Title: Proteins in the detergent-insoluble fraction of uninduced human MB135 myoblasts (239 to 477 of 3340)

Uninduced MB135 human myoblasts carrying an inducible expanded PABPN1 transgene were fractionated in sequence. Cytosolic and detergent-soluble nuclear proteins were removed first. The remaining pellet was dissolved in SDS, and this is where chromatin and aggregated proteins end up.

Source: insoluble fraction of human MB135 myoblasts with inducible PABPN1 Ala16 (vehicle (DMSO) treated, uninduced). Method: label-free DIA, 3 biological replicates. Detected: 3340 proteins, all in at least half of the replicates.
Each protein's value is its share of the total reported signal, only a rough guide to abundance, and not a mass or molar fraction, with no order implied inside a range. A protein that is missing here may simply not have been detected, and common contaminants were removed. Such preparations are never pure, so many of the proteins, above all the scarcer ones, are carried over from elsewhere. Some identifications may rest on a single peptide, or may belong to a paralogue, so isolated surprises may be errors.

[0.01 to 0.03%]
gene,protein_name,annotated_in
ADAR,Double-stranded RNA-specific adenosine deaminase,cytoplasm and nucleus
AHNAK,Neuroblast differentiation-associated protein AHNAK,nucleus
ALYREF,THO complex subunit 4,nucleus and cytoplasm
ANXA5,Annexin A5,
ATAD2,ATPase family AAA domain-containing protein 2,nucleus
BOP1,Ribosome biogenesis protein BOP1,nucleus and nucleolus
BRIX1,Ribosome biogenesis protein BRX1 homolog,nucleus and nucleolus
C10orf67,"Uncharacterized protein C10orf67, mitochondrial",mitochondrion
CALD1,Caldesmon,cytoplasm and cytoskeleton
CAPZA2/CAPZA1,F-actin-capping protein subunit alpha-2,
CAVIN1,Caveolae-associated protein 1,membrane and caveola
CD44,CD44 antigen,cell membrane and cell projection
CEBPB,CCAAT/enhancer-binding protein beta,nucleus and cytoplasm
CFL1/CFL2,Cofilin-1,nucleus and cytoplasm
CLIC1,Chloride intracellular channel protein 1,nucleus and cytoplasm
CNTNAP4,Contactin-associated protein-like 4,presynaptic cell membrane
DDX18,ATP-dependent RNA helicase DDX18,nucleus and nucleolus
DDX5/DDX17,Probable ATP-dependent RNA helicase DDX5,nucleus and nucleolus
DEK,Protein DEK,nucleus
EBNA1BP2,Probable rRNA-processing protein EBP2,nucleus and nucleolus
EEF2/EFTUD2,Elongation factor 2,cytoplasm and nucleus
FLNC,Filamin-C,cytoplasm and membrane
FTSJ3,pre-rRNA 2'-O-ribose RNA methyltransferase FTSJ3,nucleus and nucleolus
GLYR1,Cytokine-like nuclear factor N-PAC,nucleus and chromosome
GNAI2,Guanine nucleotide-binding protein G(i) subunit alpha-2,cytoplasm and cytoskeleton
HDAC2,Histone deacetylase 2,nucleus and cytoplasm
HMGB1,High mobility group protein B1,nucleus and chromosome
HNRNPDL,Heterogeneous nuclear ribonucleoprotein D-like,nucleus and cytoplasm
HSP90B1,Endoplasmin,endoplasmic reticulum and sarcoplasmic reticulum lumen
HSPA1A/HSPA1B/HSPA1L,Heat shock 70 kDa protein 1A,cytoplasm and nucleus
HSPA9,"Stress-70 protein, mitochondrial",mitochondrion and nucleus
HTRA1,Serine protease HTRA1,cell membrane and secreted
LAMA2,Laminin subunit alpha-2,secreted and extracellular space
LAMB2,Laminin subunit beta-2,secreted and extracellular space
LAMC1,Laminin subunit gamma-1,secreted and extracellular space
LAS1L,Ribosomal biogenesis protein LAS1L,nucleus and nucleolus
LDHA,L-lactate dehydrogenase A chain,cytoplasm
LGALS2,Galectin-2,
MBD1,Methyl-CpG-binding domain protein 1,nucleus and chromosome
MRTO4,mRNA turnover protein 4 homolog,nucleus and nucleolus
MT-CO2,Cytochrome c oxidase subunit 2,mitochondrion
MTA2,Metastasis-associated protein MTA2,nucleus
MVP,Major vault protein,cytoplasm and nucleus
MYADM,Myeloid-associated differentiation marker,membrane
MYBBP1A,Myb-binding protein 1A,cytoplasm and nucleus
MYL6,Myosin light polypeptide 6,
MYL6B/MYL6,Myosin light chain 6B,
NAT10,RNA cytidine acetyltransferase,nucleus and nucleolus
NHP2,H/ACA ribonucleoprotein complex subunit 2,nucleus and nucleolus
NIFK,MKI67 FHA domain-interacting nucleolar phosphoprotein,nucleus and nucleolus
NOC2L,Nucleolar complex protein 2 homolog,nucleus and nucleoplasm
NOL11,Nucleolar protein 11,nucleus and nucleolus
NONO,Non-POU domain-containing octamer-binding protein,nucleus and nucleolus
NOP2,28S rRNA (cytosine(4447)-C(5))-methyltransferase,nucleus and nucleolus
NSA2,Ribosome biogenesis protein NSA2 homolog,nucleus and nucleolus
P4HB,Protein disulfide-isomerase,endoplasmic reticulum and melanosome
PABPC4,Polyadenylate-binding protein 4,cytoplasm
PABPN1,Polyadenylate-binding protein 2,nucleus and cytoplasm
PCBP1,Poly(rC)-binding protein 1,nucleus and cytoplasm
PCBP2,Poly(rC)-binding protein 2,nucleus and cytoplasm
PCBP3/PCBP2,Poly(rC)-binding protein 3,cytoplasm
PDIA3,Protein disulfide-isomerase A3,endoplasmic reticulum and melanosome
PDLIM7,PDZ and LIM domain protein 7,cytoplasm and cytoskeleton
PGK1,Phosphoglycerate kinase 1,cytoplasm and cytosol
PPAN,Suppressor of SWI4 1 homolog,nucleus and nucleolus
PPIB,Peptidyl-prolyl cis-trans isomerase B,virion and endoplasmic reticulum
PRDX1,Peroxiredoxin-1,cytoplasm and melanosome
PRPF19,Pre-mRNA-processing factor 19,nucleus and nucleoplasm
PRSS23,Serine protease 23,secreted
PWP2,Periodic tryptophan protein 2 homolog,nucleus and nucleolus
RAB3A/RAB3B/RAB4A/…,Ras-related protein Rab-3A,cytoplasm and cytosol
RACGAP1,Rac GTPase-activating protein 1,nucleus and cytoplasm
RAD23B,UV excision repair protein RAD23 homolog B,nucleus and cytoplasm
RBBP4/RBBP7,Histone-binding protein RBBP4,nucleus and chromosome
RBM8A,RNA-binding protein 8A,nucleus and cytoplasm
RPL12,Large ribosomal subunit protein uL11,cytoplasm
RPL15,Large ribosomal subunit protein eL15,cytoplasm
RPL18A,Large ribosomal subunit protein eL20,cytoplasm
RPL24,Large ribosomal subunit protein eL24,cytoplasm
RPL29,Large ribosomal subunit protein eL29,cytoplasm
RPL35A,Large ribosomal subunit protein eL33,cytoplasm
RPL38,Large ribosomal subunit protein eL38,cytoplasm
RPL5,Large ribosomal subunit protein uL18,cytoplasm and nucleus
RPL7L1,Ribosomal protein uL30-like,
RPS10,Small ribosomal subunit protein eS10,cytoplasm and nucleus
RPS19,Small ribosomal subunit protein eS19,cytoplasm and nucleus
RPS24,Small ribosomal subunit protein eS24,cytoplasm and nucleus
RPS26,Small ribosomal subunit protein eS26,cytoplasm and cytosol
RPS27,Small ribosomal subunit protein eS27,cytoplasm and nucleus
RRP1,Ribosomal RNA processing protein 1 homolog A,nucleus and nucleolus
RRP9,U3 small nucleolar RNA-interacting protein 2,nucleus and nucleolus
RRS1,Ribosome biogenesis regulatory protein homolog,nucleus and nucleolus
RSF1,Remodeling and spacing factor 1,nucleus
SAMM50,Sorting and assembly machinery component 50 homolog,mitochondrion and cytoplasm
SARNP,SAP domain-containing ribonucleoprotein,nucleus
SF3A1,Splicing factor 3A subunit 1,nucleus
SFPQ,"Splicing factor, proline- and glutamine-rich",nucleus and cytoplasm
SLC25A3,Solute carrier family 25 member 3,mitochondrion
SMARCA1,SWI/SNF-related matrix-associated actin-dependent regulator of chromatin subfamily A member 1,nucleus and chromosome
SMARCA2/SMARCA4,SWI/SNF-related matrix-associated actin-dependent regulator of chromatin subfamily A member 2,nucleus
SMC1A,Structural maintenance of chromosomes protein 1A,nucleus and chromosome
SMC3,Structural maintenance of chromosomes protein 3,nucleus and chromosome
SNRNP70,U1 small nuclear ribonucleoprotein 70 kDa,nucleus and nucleoplasm
SNRPA1,U2 small nuclear ribonucleoprotein A',nucleus
SNRPB,Small nuclear ribonucleoprotein-associated proteins B and B',cytoplasm and cytosol
SP100/SP140L,Nuclear autoantigen Sp-100,nucleus and pml body
SRRM2,Serine/arginine repetitive matrix protein 2,nucleus
SRSF4/SRSF5/SRSF6,Serine/arginine-rich splicing factor 4,nucleus
SSRP1,FACT complex subunit SSRP1,nucleus and nucleolus
STRBP,Spermatid perinuclear RNA-binding protein,cytoplasm
SUB1,Activated RNA polymerase II transcriptional coactivator p15,nucleus
TBL3,Transducin beta-like protein 3,nucleus and nucleolus
TLN1/TLN2,Talin-1,cell projection and ruffle membrane
TMEM126A,Transmembrane protein 126A,mitochondrion
TOP1,DNA topoisomerase 1,nucleus and nucleolus
TOP2B,DNA topoisomerase 2-beta,nucleus and nucleolus
URB2,Unhealthy ribosome biogenesis protein 2 homolog,nucleus and nucleolus
UTP18,U3 small nucleolar RNA-associated protein 18 homolog,nucleus and nucleolus
UTP4,U3 small nucleolar RNA-associated protein 4 homolog,nucleus and nucleolus
VDAC2,Non-selective voltage-gated ion channel VDAC2,mitochondrion and membrane
WDR12,Ribosome biogenesis protein WDR12,nucleus and nucleolus
WDR18,WD repeat-containing protein 18,nucleus and nucleolus
YBX3,Y-box-binding protein 3,cytoplasm and nucleus

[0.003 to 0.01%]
gene,name,annotated_in
AATF,Protein AATF,nucleus and nucleolus
ACTBL2,Beta-actin-like protein 2,cytoplasm and cytoskeleton
ACTR3,Actin-related protein 3,cytoplasm and cytoskeleton
ALDH16A1,Aldehyde dehydrogenase family 16 member A1,
ANXA6,Annexin A6,cytoplasm and melanosome
AURKB,Aurora kinase B,nucleus and chromosome
BCLAF1,Bcl-2-associated transcription factor 1,cytoplasm and nucleus
BMS1,Ribosome biogenesis protein BMS1 homolog,nucleus and nucleolus
CAPZB,F-actin-capping protein subunit beta,cytoplasm and cytoskeleton
CAVIN2,Caveolae-associated protein 2,cytoplasm and cytosol
CBFB,Core-binding factor subunit beta,nucleus
CCDC86,Coiled-coil domain-containing protein 86,nucleus and chromosome
CEBPD,CCAAT/enhancer-binding protein delta,nucleus
CENPA,Histone H3-like centromeric protein A,nucleus and chromosome
CENPC,Centromere protein C,nucleus and chromosome
CETN2,Centrin-2,cytoplasm and cytoskeleton
CHD3/CHD4,Chromodomain-helicase-DNA-binding protein 3,nucleus and pml body
CLIC4,Chloride intracellular channel protein 4,cytoplasm and cytoskeleton
COL12A1,Collagen alpha-1(XII) chain,secreted and extracellular space
COL4A2,Collagen alpha-2(IV) chain,secreted and extracellular space
COX4I1,"Cytochrome c oxidase subunit 4 isoform 1, mitochondrial",mitochondrion
DDX54,ATP-dependent RNA helicase DDX54,nucleus and nucleolus
DDX56,Probable ATP-dependent RNA helicase DDX56,nucleus and nucleolus
EIF4A1/EIF4A2,Eukaryotic initiation factor 4A-I,cytoplasm and perinuclear region
ERH,Enhancer of rudimentary homolog,nucleus
ETFB,Electron transfer flavoprotein subunit beta,mitochondrion
FLNB/FLNC,Filamin-B,cytoplasm and cell cortex
GLIPR2,Golgi-associated plant pathogenesis-related protein 1,Golgi
GNB1/GNB2/GNB4,Guanine nucleotide-binding protein G(I)/G(S)/G(T) subunit beta-1,
GSN,Gelsolin,cytoplasm and cytoskeleton
GSTO1,Glutathione S-transferase omega-1,cytoplasm and cytosol
GYS1,"Glycogen [starch] synthase, muscle",
H1-10,Histone H1.10,nucleus and chromosome
HADHB,"Trifunctional enzyme subunit beta, mitochondrial",mitochondrion and endoplasmic reticulum
HCFC2,Host cell factor 2,cytoplasm and nucleus
HMGA2,High mobility group protein HMGI-C,nucleus
HNRNPF,Heterogeneous nuclear ribonucleoprotein F,nucleus and nucleoplasm
HNRNPH2,Heterogeneous nuclear ribonucleoprotein H2,nucleus and nucleoplasm
HTRA3,Serine protease HTRA3,secreted
IMP4,U3 small nucleolar ribonucleoprotein protein IMP4,nucleus and nucleolus
INCENP,Inner centromere protein,nucleus and chromosome
LAMB1,Laminin subunit beta-1,secreted and extracellular space
LASP1,LIM and SH3 domain protein 1,cytoplasm and cell cortex
LIMA1,LIM domain and actin-binding protein 1,cytoplasm and cell junction
LYAR,Cell growth-regulating nucleolar protein,nucleus and nucleolus
MPHOSPH8,M-phase phosphoprotein 8,nucleus and chromosome
MTA1,Metastasis-associated protein MTA1,nucleus and cytoplasm
NGDN,Neuroguidin,nucleus and nucleolus
NOL7,U3 small nucleolar RNA-associated protein NOL7,nucleus and nucleolus
NOL9,Polynucleotide 5'-hydroxyl-kinase NOL9,nucleus and nucleolus
NUP98,Nuclear pore complex protein Nup98-Nup96,nucleus and nuclear pore complex
PABPC1,Polyadenylate-binding protein 1,cytoplasm and stress granule
PALLD,Palladin,cytoplasm and cytoskeleton
PDLIM3,PDZ and LIM domain protein 3,cytoplasm and myofibril
PDLIM4,PDZ and LIM domain protein 4,cytoplasm and cytoskeleton
PES1,Pescadillo homolog,nucleus and nucleolus
POGZ,Pogo transposable element with ZNF domain,nucleus and chromosome
POLR1G,DNA-directed RNA polymerase I subunit RPA34,nucleus and nucleolus
PRDX6,Peroxiredoxin-6,cytoplasm and lysosome
PRKDC,DNA-dependent protein kinase catalytic subunit,nucleus and nucleolus
RAB1A/RAB1B,Ras-related protein Rab-1A,Golgi and endoplasmic reticulum
RAD21,Double-strand-break repair protein rad21 homolog,nucleus and chromosome
RBM14,RNA-binding protein 14,nucleus and nucleolus
RBM28,RNA-binding protein 28,nucleus and nucleolus
RCC1,Regulator of chromosome condensation,nucleus and chromosome
RCL1,RNA 3'-terminal phosphate cyclase-like protein,nucleus and nucleolus
RPF2,Ribosome production factor 2 homolog,nucleus and nucleolus
RPL10,Large ribosomal subunit protein uL16,cytoplasm
RPL3,Large ribosomal subunit protein uL3,nucleus and nucleolus
RPS12,Small ribosomal subunit protein eS12,cytoplasm and nucleus
RPS15,Small ribosomal subunit protein uS19,cytoplasm
RPS21,Small ribosomal subunit protein eS21,cytoplasm and cytosol
RPS6KA3,Ribosomal protein S6 kinase alpha-3,nucleus and cytoplasm
RTN4,Reticulon-4,endoplasmic reticulum and cell membrane
RUVBL1,RuvB-like 1,nucleus and nucleoplasm
RUVBL2,RuvB-like 2,nucleus and nucleoplasm
SENP3,Sentrin-specific protease 3,nucleus and nucleolus
SERPINE1,Plasminogen activator inhibitor 1,secreted
SF3B6,Splicing factor 3B subunit 6,nucleus
SMARCB1,SWI/SNF-related matrix-associated actin-dependent regulator of chromatin subfamily B member 1,nucleus
SMU1,WD40 repeat-containing protein SMU1,cytoplasm and nucleus
SNRNP40,U5 small nuclear ribonucleoprotein 40 kDa protein,nucleus
SNRPF,Small nuclear ribonucleoprotein F,cytoplasm and cytosol
SNW1,SNW domain-containing protein 1,nucleus
SON,Protein SON,nucleus
SPTAN1,"Spectrin alpha chain, non-erythrocytic 1",cytoplasm and cytoskeleton
SPTBN1,"Spectrin beta chain, non-erythrocytic 1",cytoplasm and cytoskeleton
SRSF10,Serine/arginine-rich splicing factor 10,nucleus and cytoplasm
STRN3,Striatin-3,cytoplasm and membrane
SUGP2,SURP and G-patch domain-containing protein 2,nucleus
SUMO3/SUMO2/SUMO4,Small ubiquitin-related modifier 3,cytoplasm and nucleus
SURF6,Surfeit locus protein 6,nucleus and nucleoplasm
SYNPO2,Synaptopodin-2,nucleus and cytoplasm
TEX10,Testis-expressed protein 10,nucleus and nucleoplasm
THRAP3,Thyroid hormone receptor-associated protein 3,nucleus and nucleoplasm
TPM2/TPM1,Tropomyosin beta chain,cytoplasm and cytoskeleton
TPM4,Tropomyosin alpha-4 chain,cytoplasm and cytoskeleton
TRA2A,Transformer-2 protein homolog alpha,nucleus
TRA2B,Transformer-2 protein homolog beta,nucleus
TUBB6,Tubulin beta-6 chain,cytoplasm and cytoskeleton
TUFM,"Elongation factor Tu, mitochondrial",mitochondrion
U2SURP,U2 snRNP-associated SURP motif-containing protein,nucleus
UTP14A,U3 small nucleolar RNA-associated protein 14 homolog A,nucleus and nucleolus
UTP20,Small subunit processome component 20 homolog,nucleus and nucleolus
UTP3,Something about silencing protein 10,nucleus and nucleolus
UTP6,U3 small nucleolar RNA-associated protein 6 homolog,nucleus and nucleolus
VWA1,von Willebrand factor A domain-containing protein 1,secreted and extracellular space
WDR3,WD repeat-containing protein 3,nucleus and nucleolus
WDR36,WD repeat-containing protein 36,nucleus and nucleolus
WDR74,WD repeat-containing protein 74,nucleus and nucleolus
YWHAE,14-3-3 protein epsilon,nucleus and cytoplasm
YWHAG,14-3-3 protein gamma,cytoplasm and cytosol
YWHAZ,14-3-3 protein zeta/delta,cytoplasm and melanosome
ZBTB20,Zinc finger and BTB domain-containing protein 20,nucleus
ZC3H14,Zinc finger CCCH domain-containing protein 14,nucleus and cytoplasm
ZNF512B,Zinc finger protein 512B,nucleus